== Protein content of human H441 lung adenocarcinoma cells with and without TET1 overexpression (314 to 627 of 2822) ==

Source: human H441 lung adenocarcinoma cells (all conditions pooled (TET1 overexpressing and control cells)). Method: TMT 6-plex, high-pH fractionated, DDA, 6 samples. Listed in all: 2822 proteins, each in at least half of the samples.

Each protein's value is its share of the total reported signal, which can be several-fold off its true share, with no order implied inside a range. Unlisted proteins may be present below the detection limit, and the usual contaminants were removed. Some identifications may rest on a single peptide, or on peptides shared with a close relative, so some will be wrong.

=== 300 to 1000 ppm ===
gene name	protein id
ABCE1	P61221
ACO2	Q99798
ADAR	P55265
AHNAK2	Q8IVF2
AK4	P27144
ALCAM	Q13740
ALDH2	P05091
AP2B1	P63010
ARL6IP5	O75915
ASNS	P08243
ATP1B3	P54709
ATP5F1D	P30049
ATP5IF1	Q9UII2
ATP5PB	P24539
BAIAP2L1	Q9UHR4
BASP1	P80723
BCLAF1	Q9NYF8
CAST	P20810
CBX5	P45973
CCDC47	Q96A33
CCT5	P48643
CCT6A	P40227
CCT7	Q99832
CCT8	P50990
CD55	P08174
CDC42	P60953
CDC73	Q6P1J9
CHMP4B	Q9H444
CISD2	Q8N5K1
CNBP	P62633
COPA	P53621
CORO1C	Q9ULV4
COX6B1	P14854
COX6C	P09669
CSE1L	P55060
CSTB	P04080
CTBP2	P56545
CTNNB1	P35222
CTSB	P07858
CTSC	P53634
CWC15	Q9P013
CYB5R1	Q9UHQ9
CYB5R3	P00387
CYCS	P99999
DDOST	P39656
DDX1	Q92499
DDX17	Q92841
DECR1	Q16698
DEK	P35659
DHRS9	Q9BPW9
DLAT	P10515
DNAJB1	P25685
DSG2	Q14126
DYNLL1	P63167
ECH1	Q13011
EFTUD2	Q15029
EIF1AX	P47813
EIF2S2	P20042
EIF4G1	Q04637
EPCAM	P16422
EPHX1	P07099
ERGIC3	Q9Y282
ERLIN2	O94905
ERP29	P30040
ESYT1	Q9BSJ8
ESYT2	A0FGR8
ETFA	P13804
EVPL	Q92817
F11R	Q9Y624
FAM162A	Q96A26
FAM3C	Q92520
FBL	P22087
FEN1	P39748
FH	P07954
FIS1	Q9Y3D6
FLNB	O75369
FOLR1	P15328
G3BP1	Q13283
GBA1	P04062
GOLM1	Q8NBJ4
GPI	P06744
GSN	P06396
GSTK1	Q9Y2Q3
GTF3C1	Q12789
H1-2	P16403
H2BC11	P06899
HADH	Q16836
HADHA	P40939
HDGF	P51858
HK1	P19367
HMGB1	P09429
HMGCL	P35914
HNRNPA3	P51991
HNRNPR	O43390
IGF2BP2	Q9Y6M1
ILF2	Q12905
IQGAP1	P46940
ISG15	P05161
ITGA3	P26006
IWS1	Q96ST2
KARS1	Q15046
KTN1	Q86UP2
L2HGDH	Q9H9P8
LASP1	Q14847
LMAN1	P49257
LPCAT1	Q8NF37
MARCKSL1	P49006
MCM2	P49736
MCM3	P25205
MCM5	P33992
ME2	P23368
MRPL11	Q9Y3B7
MRPL9	Q9BYD2
MTHFD1	P11586
MUC1	P15941
NAPSA	O96009
NOL10	Q9BSC4
NQO1	P15559
NUDT21	O43809
OAT	P04181
OSBPL8	Q9BZF1
PABPN1	Q86U42
PAICS	P22234
PDAP1	Q13442
PGAM1	P18669
PGD	P52209
PGRMC1	O00264
PHF5A	Q7RTV0
PLEKHA6	Q9Y2H5
POR	P16435
PPIF	P30405
PRKCSH	P14314
PRKDC	P78527
PRPF19	Q9UMS4
PRPF6	O94906
PSMA1	P25786
PSMA6	P60900
PSMC6	P62333
PSMD11	O00231
PSMD13	Q9UNM6
PSME1	Q06323
PTGES3	Q15185
PYCR1	P32322
PYCR2	Q96C36
RAB14	P61106
RAB2A	P61019
RAB5C	P51148
RAD23B	P54727
RAP1B	P61224
RBBP4	Q09028
RBM4	Q9BWF3
RCC1	P18754
REEP5	Q00765
RER1	O15258
RNPS1	Q15287
RPL10	P27635
RPL15	P61313
RPL17	P18621
RPL18A	Q02543
RPL24	P83731
RPL27A	P46776
RPL30	P62888
RPL34	P49207
RPL35	P42766
RPL36A	P83881
RPL37	P61927
RPL5	P46777
RPN2	P04844
RPS10	P46783
RPS12	P25398
RPS15A	P62244
RPS23	P62266
RPS25	P62851
RPS26	P62854
RPS29	P62273
RPS6	P62753
RPS8	P62241
RPS9	P46781
S100A14	Q9HCY8
SAFB	Q15424
SCEL	O95171
SDHA	P31040
SDHB	P21912
SEC22B	O75396
SF3B3	Q15393
SHMT2	P34897
SLC25A13	Q9UJS0
SLC25A6	P12236
SLC2A1	P11166
SMARCC2	Q8TAQ2
SMC4	Q9NTJ3
SND1	Q7KZF4
SNRNP70	P08621
SNRPN	P63162
SNU13	P55769
SOD2	P04179
SPTAN1	Q13813
SPTBN1	Q01082
SSB	P05455
SSR3	Q9UNL2
SSRP1	Q08945
STIP1	P31948
STMN1	P16949
STT3A	P46977
SUCLG2	Q96I99
SUMO2	P61956
TACSTD2	P09758
TAGLN2	P37802
TALDO1	P37837
TECR	Q9NZ01
TFAM	Q00059
TFRC	P02786
THRAP3	Q9Y2W1
THYN1	Q9P016
TLN1	Q9Y490
TMED9	Q9BVK6
TNKS1BP1	Q9C0C2
TOMM70	O94826
TRA2B	P62995
TRIM28	Q13263
TSFM	P43897
TUBA1C	Q9BQE3
TXN	P10599
TXNDC17	Q9BRA2
TXNDC5	Q8NBS9
U2AF2	P26368
UBA1	P22314
UQCRB	P14927
UQCRC1	P31930
UQCRH	P07919
USO1	O60763
VAMP8	Q9BV40
VAPB	O95292
VARS1	P26640
VDAC3	Q9Y277
YWHAE	P62258
ZRANB2	O95218

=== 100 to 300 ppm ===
gene	accession
ACIN1	Q9UKV3
ACSL4	O60488
ACSL5	Q9ULC5
AKAP8	O43823
ANXA5	P08758
ARHGDIB	P52566
BTF3	P20290
BUB3	O43684
CAPZB	P47756
CCT2	P78371
CCT4	P50991
CD47	Q08722
COPB2	P35606
COX5A	P20674
DDX3X	O00571
DDX46	Q7L014
DKC1	O60832
EIF4A3	P38919
ELOB	Q15370
FKBP3	Q00688
FXR1	P51114
HINT2	Q9BX68
HMGB3	O15347
ITGB1	P05556
KMT2C	Q8NEZ4
LAMC2	Q13753
LETM1	O95202
LIMA1	Q9UHB6
LUC7L2	Q9Y383
MAL2	Q969L2
MANF	P55145
MYBBP1A	Q9BQG0
NOMO1	Q15155
NPC2	P61916
NUCB1	Q02818
NUP93	Q8N1F7
PCBP2	Q15366
PFDN6	O15212
PSMC3	P17980
RAB6A	P20340
RAI14	Q9P0K7
RANBP1	P43487
RBM14	Q96PK6
RBM25	P49756
RBM39	Q14498
RCN1	Q15293
RHOA	P61586
RPL18	Q07020
RPS24	P62847
RUVBL1	Q9Y265
S100A16	Q96FQ6
SARNP	P82979
SCCPDH	Q8NBX0
SCP2	P22307
SF3B1	O75533
SFXN1	Q9H9B4
SLC25A10	Q9UBX3
SLC25A24	Q6NUK1
SNRNP40	Q96DI7
SNRPA1	P09661
SNRPE	P62304
SNX3	O60493
SOD1	P00441
SPCS2	Q15005
SRRM2	Q9UQ35
SRRT	Q9BXP5
SRSF7	Q16629
ST13	P50502
STOM	P27105
SUCLA2	Q9P2R7
TFG	Q92734
TMEM43	Q9BTV4
TPR	P12270
TRAP1	Q12931
TXNRD1	Q16881
WDR11	Q9BZH6
YWHAG	P61981